== Soluble proteome of Bradyrhizobium diazoefficiens grown microaerobically on mannitol (rows 1–334 of 1673) ==

Bradyrhizobium diazoefficiens is a soybean-nodulating, nitrogen-fixing soil bacterium. Here free-living cells were grown in minimal medium with mannitol as the carbon source under low oxygen (0.5% O2), conditions that favour storage of the carbon polymer polyhydroxybutyrate (PHB). Wild-type cells and a mutant lacking PhaR, a transcription factor that controls the PHB cycle and parts of the microaerobic regulatory network, are pooled here. Cells were broken and cleared by centrifugation, so the list reflects the soluble protein fraction.

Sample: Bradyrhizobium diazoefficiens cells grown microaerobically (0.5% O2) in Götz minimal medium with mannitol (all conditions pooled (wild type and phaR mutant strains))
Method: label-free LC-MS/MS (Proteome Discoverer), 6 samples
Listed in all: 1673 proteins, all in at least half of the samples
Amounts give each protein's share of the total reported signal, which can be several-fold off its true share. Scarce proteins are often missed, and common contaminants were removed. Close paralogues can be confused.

1. groEL6 – Chaperonin GroEL 6 | 2.7%
2. atoB – Acetyl-CoA acetyltransferase | 2.3%
3. glnA – Glutamine synthetase | 2.2%
4. tuf – Elongation factor Tu | 1.8%
5. bll7600 – ABC transporter amino-acid-binding protein | 1.7%
6. blr5675 – ABC transporter substrate-binding protein | 1.6%
7. gltA – Citrate synthase | 1.6%
8. acsA – Acetyl-coenzyme A synthetase | 1.4%
9. blr1601 – ABC transporter substrate-binding protein | 1.3%
10. blr3743 – Periplasmic mannitol-binding protein | 1.1%
11. blr3954 – Methylmalonate-semialdehyde dehydrogenase | 1.1%
12. blr4446 – ABC transporter amino acid-binding protein | 1%
13. metK – S-adenosylmethionine synthase | 1%
14. gapA – Glyceraldehyde 3-Phosphate Dehydrogenase | 0.99%
15. pnp – Polyribonucleotide nucleotidyltransferase | 0.91%
16. blr3221 – ABC transporter substrate-binding protein | 0.89%
17. mdh – Malate dehydrogenase | 0.82%
18. lpdA – Dihydrolipoyl dehydrogenase | 0.78%
19. blr5308 – Anti-oxidant protein | 0.67%
20. etfB – Electron transfer flavoprotein subunit beta | 0.66%
21. katG – Catalase-peroxidase | 0.56%
22. blr1233 – Blr1233 protein | 0.55%
23. purH – Bifunctional purine biosynthesis protein PurH | 0.54%
24. serC – Phosphoserine aminotransferase | 0.53%
25. blr4039 – ABC transporter substrate-binding protein | 0.53%
26. dnaK – Chaperone protein DnaK | 0.52%
27. fusA – Elongation factor G | 0.52%
28. ahcY – Adenosylhomocysteinase | 0.52%
29. bll5948 – Bll5948 protein | 0.51%
30. blr1482 – ABC transporter sulfate-binding protein | 0.51%
31. rpoB – DNA-directed RNA polymerase subunit beta | 0.5%
32. bll5191 – Bll5191 protein | 0.48%
33. bll2445 – Oxidoreductase | 0.47%
34. bll2909 – Bll2909 protein | 0.46%
35. blr7099 – Blr7099 protein | 0.45%
36. atpD – ATP synthase subunit beta | 0.45%
37. glyA – Serine hydroxymethyltransferase | 0.45%
38. dnaN – Beta sliding clamp | 0.45%
39. groEL7 – Chaperonin GroEL 7 | 0.44%
40. glcB – Malate synthase G | 0.44%
41. ilvC – Ketol-acid reductoisomerase (NADP(+)) | 0.42%
42. bll2877 – ABC transporter substrate-binding protein | 0.42%
43. modA – Molybdenum ABC transporter Molybdate-binding protein | 0.42%
44. blr0336 – Carbon monoxide dehydrogenase large chain | 0.39%
45. cysD – O-acetylhomoserine sulfhydrylase | 0.39%
46. bll5914 – Carbon monoxide dehydrogenase large chain | 0.38%
47. trpB – Tryptophan synthase beta chain | 0.37%
48. eno – Enolase | 0.37%
49. sucC – Succinate--CoA ligase [ADP-forming] subunit beta | 0.36%
50. bll4057 – Bll4057 protein | 0.35%
51. blr4363 – Fructose-1,6-bisphosphatase | 0.35%
52. purA – Adenylosuccinate synthetase | 0.32%
53. blr7891 – 2-hydroxyhepta-2,4-diene-1,7-dioate isomerase | 0.32%
54. bll6451 – Bll6451 protein | 0.32%
55. blr0998 – Blr0998 protein | 0.32%
56. bll3915 – Dihydroxy-acid dehydratase | 0.32%
57. metZ – O-succinylhomoserine sulfhydrylase | 0.32%
58. sodF – Superoxide dismutase | 0.32%
59. blr0337 – Blr0337 protein | 0.31%
60. pcaF – Beta-ketoadipyl CoA thiolase | 0.3%
61. blr0844 – Blr0844 protein | 0.3%
62. rpoC – DNA-directed RNA polymerase subunit beta' | 0.3%
63. bll4865 – Bll4865 protein | 0.29%
64. icdA – Isocitrate dehydrogenase | 0.29%
65. sucA – Alpha-ketoglutarate dehydrogenase | 0.29%
66. bll6834 – Bll6834 protein | 0.28%
67. clpB – Chaperone protein ClpB | 0.28%
68. blr3918 – ABC transporter substrate-binding protein | 0.28%
69. bll6903 – Outer membrane lipoprotein | 0.27%
70. bll5596 – ABC transporter substrate-binding protein | 0.27%
71. blr4134 – Aminotransferase | 0.27%
72. blr3220 – Blr3220 protein | 0.27%
73. aatA – Aspartate aminotransferase A | 0.27%
74. blr4511 – Blr4511 protein | 0.26%
75. phbB – Acetoacetyl CoA reductase | 0.26%
76. lysC – Aspartokinase | 0.26%
77. bll0887 – ABC transporter substrate-binding protein | 0.26%
78. blr6186 – S-formylglutathione hydrolase | 0.26%
79. pstS – Phosphate-binding protein PstS | 0.26%
80. blr2442 – ABC transporter substrate-binding protein | 0.25%
81. qor – Quinone oxidoreductase | 0.25%
82. blr7846 – 3-hydroxyacyl-CoA dehydrogenase type II | 0.25%
83. atpA – ATP synthase subunit alpha | 0.24%
84. tktA – Transketolase | 0.24%
85. rplC – Large ribosomal subunit protein uL3 | 0.24%
86. blr4553 – ABC transporter substrate-binding protein | 0.24%
87. fabB – 3-oxoacyl-[acyl-carrier-protein] synthase I | 0.24%
88. blr3957 – 3-hydroxyisobutyrate dehydrogenase | 0.24%
89. fadB – Enoyl-CoA hydratase | 0.24%
90. tsf – Elongation factor Ts | 0.23%
91. bfr – Bacterioferritin | 0.23%
92. bkdA1 – 2-oxoisovalerate dehydrogenase alpha subunit | 0.23%
93. bll6121 – Bll6121 protein | 0.22%
94. rpoA – DNA-directed RNA polymerase subunit alpha | 0.22%
95. rpsA – 30S ribosomal protein S1 | 0.22%
96. cysK – Cysteine synthase | 0.22%
97. etfA – Electron transfer flavoprotein subunit alpha | 0.22%
98. pgk – Phosphoglycerate kinase | 0.22%
99. bll2731 – Bll2731 protein | 0.22%
100. dapE – Succinyl-diaminopimelate desuccinylase | 0.21%
101. trpS – Tryptophan--tRNA ligase | 0.21%
102. rpsD – Small ribosomal subunit protein uS4 | 0.21%
103. ssb – Single-stranded DNA-binding protein | 0.2%
104. nuoG – NADH-quinone oxidoreductase | 0.2%
105. blr6219 – Blr6219 protein | 0.2%
106. blr2487 – Blr2487 protein | 0.2%
107. bll7400 – Acetyl-CoA acetyltransferase | 0.2%
108. gpmA – 2,3-bisphosphoglycerate-dependent phosphoglycerate mutase | 0.2%
109. bkdB – Dihydrolipoamide acetyltransferase component of pyruvate dehydrogenase complex | 0.2%
110. bll3740 – Dehydrogenase | 0.2%
111. hupA – HupA protein | 0.19%
112. sucD – Succinate--CoA ligase | 0.19%
113. bll4896 – ABC transporter substrate-binding protein | 0.19%
114. asd – Aspartate-semialdehyde dehydrogenase | 0.19%
115. blr3225 – Oxidoreductase | 0.19%
116. bll6506 – Periplasmic serine endoprotease DegP-like | 0.18%
117. bll5511 – Bll5511 protein | 0.18%
118. blr0521 – Blr0521 protein | 0.18%
119. exoN – UTP-glucose-1-phosphate uridylyltransferase | 0.18%
120. rpsG – Small ribosomal subunit protein uS7 | 0.18%
121. bll5796 – Fumarate hydratase class I | 0.18%
122. blr2609 – Oxidoreductase | 0.18%
123. blr2816 – Aldehyde dehydrogenase | 0.18%
124. nuoF – NADH-quinone oxidoreductase subunit F | 0.18%
125. bll1521 – Fructose-1,6-bisphosphate aldolase | 0.18%
126. bll7519 – PmbA/TldD related protein | 0.17%
127. pcaI – 3-oxoadipate CoA-transferase subunit A | 0.17%
128. bdhA – 3-hydroxybutyrate dehydrogenase | 0.17%
129. blr0807 – Succinate-semialdehyde dehydrogenase | 0.17%
130. sdhA – Succinate dehydrogenase flavoprotein subunit | 0.17%
131. guaB – Inosine-5'-monophosphate dehydrogenase | 0.17%
132. blr4677 – Blr4677 protein | 0.16%
133. ssuD – Alkanesulfonate monooxygenase | 0.16%
134. blr3208 – ABC transporter sugar-binding protein | 0.16%
135. dme – NAD-dependent malic enzyme | 0.16%
136. blr4259 – Blr4259 protein | 0.16%
137. blr6918 – Blr6918 protein | 0.16%
138. ndk – Nucleoside diphosphate kinase | 0.16%
139. blr2960 – Glutamyl-tRNA(Gln) amidotransferase subunit | 0.16%
140. leuA – 2-isopropylmalate synthase | 0.16%
141. blr0509 – Malonyl CoA synthetase | 0.16%
142. bll2830 – Bll2830 protein | 0.15%
143. bll4778 – Dihydrolipoyl dehydrogenase | 0.15%
144. bll2707 – Bll2707 protein | 0.15%
145. bll5846 – Flagellin | 0.15%
146. bll3998 – Bll3998 protein | 0.15%
147. bll0733 – ABC transporter glycerol-3-phosphate-binding protein | 0.15%
148. bll5655 – Alcohol dehydrogenase | 0.15%
149. bll0912 – Bll0912 protein | 0.15%
150. thrS – Threonine--tRNA ligase | 0.15%
151. aspS – Aspartate--tRNA(Asp/Asn) ligase | 0.15%
152. ispG – 4-hydroxy-3-methylbut-2-en-1-yl diphosphate synthase (flavodoxin) | 0.15%
153. bll0088 – Oxidoreductase | 0.15%
154. bll7459 – Branched-chain-amino-acid aminotransferase | 0.15%
155. hpcH – HpcH protein | 0.14%
156. proS – Proline--tRNA ligase | 0.14%
157. dapD – 2,3,4,5-tetrahydropyridine-2,6-dicarboxylate N-succinyltransferase | 0.14%
158. ileS – Isoleucine--tRNA ligase | 0.14%
159. ilvD1 – Dihydroxy-acid dehydratase 1 | 0.14%
160. manC – GDP-mannose 1-phosphate guanylyltransferase | 0.14%
161. tig – Trigger factor | 0.14%
162. gltB – Glutamate synthase large subunit | 0.14%
163. valS – Valine--tRNA ligase | 0.14%
164. ctpA – Carboxy-terminal protease | 0.14%
165. leuB2 – 3-isopropylmalate dehydrogenase 2 | 0.14%
166. pntA – NAD(P)+ transhydrogenase | 0.14%
167. acs – Acetyl-coenzyme A synthetase | 0.14%
168. cooxM – CooxM protein | 0.13%
169. argG – Argininosuccinate synthase | 0.13%
170. pyrG – CTP synthase | 0.13%
171. blr2831 – Oxidoreductase | 0.13%
172. tolB – Tol-Pal system protein TolB | 0.13%
173. sucB – Dihydrolipoyllysine-residue succinyltransferase component of 2-oxoglutarate dehydrogenase complex | 0.13%
174. bkdA2 – 2-oxoisovalerate dehydrogenase beta subunit | 0.13%
175. bll3914 – Oxidoreductase | 0.13%
176. bll5331 – Bll5331 protein | 0.13%
177. nusA – Transcription termination/antitermination protein NusA | 0.13%
178. rplB – Large ribosomal subunit protein uL2 | 0.13%
179. bll7551 – Bll7551 protein | 0.12%
180. bll7941 – Aminopeptidase | 0.12%
181. dapA – 4-hydroxy-tetrahydrodipicolinate synthase | 0.12%
182. blr1353 – ABC transporter peptide-binding protein | 0.12%
183. fabF – 3-oxoacyl-[acyl-carrier-protein] synthase 2 | 0.12%
184. leuS – Leucine--tRNA ligase | 0.12%
185. serA – D-3-phosphoglycerate dehydrogenase | 0.12%
186. celB – Phosphoglucomutase | 0.12%
187. glpK – Glycerol kinase | 0.12%
188. blr5574 – ABC transporter substrate-binding protein | 0.12%
189. bll7596 – D-alanine aminotransferase | 0.12%
190. blr3924 – Acetyl CoA synthase | 0.12%
191. ispH1 – 4-hydroxy-3-methylbut-2-enyl diphosphate reductase 1 | 0.12%
192. blr3179 – Alanine dehydrogenase | 0.12%
193. htpG – Chaperone protein HtpG | 0.11%
194. gltX – Glutamate--tRNA ligase | 0.11%
195. blr1424 – ABC transporter substrate-binding protein | 0.11%
196. bll4148 – Bll4148 protein | 0.11%
197. cbbL – Ribulose bisphosphate carboxylase large chain | 0.11%
198. bll6733 – Bll6733 protein | 0.11%
199. blr0205 – Peptidylprolyl isomerase | 0.11%
200. gcvP – Glycine dehydrogenase (decarboxylating) | 0.11%
201. pncA – Bifunctional pyrazinamidase/nicotinamidase | 0.11%
202. carB – Carbamoyl-phosphate synthase large chain | 0.11%
203. fabI – Enoyl-[acyl-carrier-protein] reductase | 0.11%
204. mmgC – Acyl-CoA dehydrogenase | 0.11%
205. gloB – Hydroxyacylglutathione hydrolase | 0.11%
206. argD1 – Acetylornithine aminotransferase 1 | 0.11%
207. blr1300 – Blr1300 protein | 0.11%
208. bll6069 – Bll6069 protein | 0.11%
209. rplJ – Large ribosomal subunit protein uL10 | 0.11%
210. nrd – Nrd protein | 0.1%
211. blr3921 – Blr3921 protein | 0.1%
212. blr4203 – Periplasmic mannitol-binding protein | 0.1%
213. bll5155 – Bll5155 protein | 0.1%
214. bll7231 – Bll7231 protein | 0.1%
215. blr8117 – ABC transporter substrate-binding protein | 0.1%
216. bll5009 – dCTP deaminase | 0.1%
217. blr4257 – Blr4257 protein | 0.1%
218. aroA – 3-phosphoshikimate 1-carboxyvinyltransferase | 0.1%
219. blr6210 – Blr6210 protein | 0.1%
220. blr5933 – Blr5933 protein | 0.099%
221. blr3234 – ABC transporter substrate-binding protein | 0.099%
222. tldD – TldD protein | 0.099%
223. blr0479 – Blr0479 protein | 0.099%
224. blr1289 – Blr1289 protein | 0.098%
225. hbdA – 3-hydroxybutyryl-CoA dehydrogenase | 0.098%
226. bll4757 – Arginyl-tRNA synthetase | 0.098%
227. pcm – Protein-L-isoaspartate O-methyltransferase | 0.098%
228. ptrB – Protease II | 0.097%
229. clpP2 – ATP-dependent Clp protease proteolytic subunit 2 | 0.097%
230. blr5873 – Blr5873 protein | 0.096%
231. tal – Transaldolase | 0.095%
232. bll4756 – Bll4756 protein | 0.094%
233. bll1313 – Bll1313 protein | 0.094%
234. rplE – Large ribosomal subunit protein uL5 | 0.094%
235. thiC – Phosphomethylpyrimidine synthase | 0.094%
236. rplA – Large ribosomal subunit protein uL1 | 0.093%
237. kdgA – KHG-KDPG bifunctional aldolase | 0.093%
238. alaS – Alanine--tRNA ligase | 0.092%
239. bll4644 – Bll4644 protein | 0.092%
240. blr7534 – Blr7534 protein | 0.091%
241. ilvD2 – Dihydroxy-acid dehydratase 2 | 0.091%
242. blr6645 – ABC transporter substrate-binding protein | 0.091%
243. bll4902 – Bll4902 protein | 0.09%
244. blr2922 – ABC transporter amino acid-binding protein | 0.09%
245. bll2798 – Bll2798 protein | 0.09%
246. bll6807 – Dehydrogenase | 0.089%
247. acnA – Aconitate hydratase A | 0.089%
248. moeB – Molybdopterin biosynthesis protein B | 0.088%
249. pccA – Propionyl-coenzyme A carboxylase alpha polypeptide | 0.088%
250. blr3161 – Blr3161 protein | 0.088%
251. tpiA – Triosephosphate isomerase | 0.088%
252. aspA – Aspartate ammonium lyase | 0.086%
253. rplD – Large ribosomal subunit protein uL4 | 0.086%
254. gltD – Glutamate synthase small subunit | 0.086%
255. blr6246 – ABC transporter substrate-binding protein | 0.086%
256. rpsB – Small ribosomal subunit protein uS2 | 0.086%
257. blr3199 – Blr3199 protein | 0.085%
258. clpX – ATP-dependent Clp protease ATP-binding subunit ClpX | 0.085%
259. blr5132 – Blr5132 protein | 0.085%
260. bll4565 – Bll4565 protein | 0.084%
261. blr2865 – Blr2865 protein | 0.084%
262. blr3226 – Ribitol kinase | 0.084%
263. blr6074 – Blr6074 protein | 0.084%
264. bll2957 – Bll2957 protein | 0.084%
265. groS – 10 kDa chaperonin | 0.083%
266. bll1520 – Fructose bisphosphate aldolase | 0.083%
267. frc – Formyl-CoA:oxalate CoA-transferase | 0.083%
268. purF – Amidophosphoribosyltransferase | 0.082%
269. rpsI – Small ribosomal subunit protein uS9 | 0.082%
270. bll0591 – Bll0591 protein | 0.082%
271. frr – Ribosome-recycling factor | 0.082%
272. blr4613 – Blr4613 protein | 0.082%
273. blr7848 – Blr7848 protein | 0.081%
274. blr7816 – Blr7816 protein | 0.081%
275. blr6078 – Blr6078 protein | 0.081%
276. typA – GTP-binding tyrosin phosphorylated protein | 0.081%
277. rplS – Large ribosomal subunit protein bL19 | 0.081%
278. bll5843 – Flagellin | 0.081%
279. blr2659 – Blr2659 protein | 0.08%
280. leuC2 – 3-isopropylmalate dehydratase large subunit 2 | 0.08%
281. blr1301 – Immunogenic protein | 0.079%
282. rpsM – Small ribosomal subunit protein uS13 | 0.079%
283. pyrC – Dihydroorotase | 0.079%
284. pckA – Phosphoenolpyruvate carboxykinase (ATP) | 0.079%
285. fabD – Malonyl CoA-acyl carrier protein transacylase | 0.079%
286. purL – Phosphoribosylformylglycinamidine synthase subunit PurL | 0.078%
287. bll3065 – Hypothetical aldolase class II protein | 0.078%
288. acd – Acyl-CoA dehydrogenase | 0.078%
289. bll7795 – Two-component response regulator | 0.078%
290. bll5953 – ABC transporter substrate-binding protein | 0.078%
291. purC2 – Putative phosphoribosylaminoimidazole-succinocarboxamide synthase B | 0.078%
292. arcA – Arginine deiminase | 0.077%
293. bll0913 – Bll0913 protein | 0.077%
294. blr2780 – Blr2780 protein | 0.076%
295. bll4791 – Bll4791 protein | 0.076%
296. rho – Transcription termination factor Rho | 0.076%
297. bll7953 – Bll7953 protein | 0.076%
298. ispA – Geranyltranstransferase | 0.075%
299. hisD – Histidinol dehydrogenase | 0.075%
300. bll1058 – ABC transporter substrate-binding protein | 0.075%
301. blr3880 – Guanine deaminase | 0.075%
302. blr5067 – Blr5067 protein | 0.075%
303. blr4652 – Blr4652 protein | 0.074%
304. bll4880 – Bll4880 protein | 0.074%
305. blr7896 – Blr7896 protein | 0.074%
306. napA – Periplasmic nitrate reductase | 0.074%
307. bll7818 – Bll7818 protein | 0.073%
308. blr0719 – Blr0719 protein | 0.073%
309. lon – Lon protease | 0.073%
310. rpsK – Small ribosomal subunit protein uS11 | 0.073%
311. gatB – Aspartyl/glutamyl-tRNA(Asn/Gln) amidotransferase subunit B | 0.073%
312. blr6158 – ABC transporter substrate-binding protein | 0.073%
313. coaA – Pantothenate kinase | 0.072%
314. bll7787 – Bll7787 protein | 0.072%
315. pepT – Peptidase T | 0.072%
316. exoB – UDP-glucose 4'-epimerase | 0.071%
317. rplO – Large ribosomal subunit protein uL15 | 0.071%
318. cycC – Cytochrome c-555 | 0.071%
319. purK – N5-carboxyaminoimidazole ribonucleotide synthase | 0.071%
320. bioA – Adenosylmethionine-8-amino-7-oxononanoate aminotransferase | 0.071%
321. blr1052 – Blr1052 protein | 0.071%
322. alkK – Medium-chain-fatty-acid--CoA ligase | 0.07%
323. bll6513 – Bll6513 protein | 0.07%
324. blr4438 – Blr4438 protein | 0.07%
325. blr5618 – Blr5618 protein | 0.07%
326. rplF – Large ribosomal subunit protein uL6 | 0.07%
327. blr0804 – Blr0804 protein | 0.07%
328. pdhB – Pyruvate dehydrogenase E1 component subunit beta | 0.069%
329. bll5581 – Bll5581 protein | 0.069%
330. scdh1 – Putative short-chain dehydrogenase | 0.068%
331. glyS – Glycine--tRNA ligase beta subunit | 0.068%
332. citE – Citrate lyase beta subunit | 0.068%
333. blr5997 – Short chain dehydrogenase | 0.068%
334. blr5707 – Blr5707 protein | 0.068%

A GroEL chaperonin, an acetyl-CoA acetyltransferase (the thiolase type that supplies acetoacetyl-CoA for PHB synthesis), glutamine synthetase and elongation factor Tu lead the list. Many periplasmic substrate-binding proteins of ABC transporters rank high, including a mannitol-binding protein, in keeping with growth on mannitol and with the periplasm being captured in a soluble extract. Because only the soluble fraction was analysed, integral membrane proteins are likely under-represented.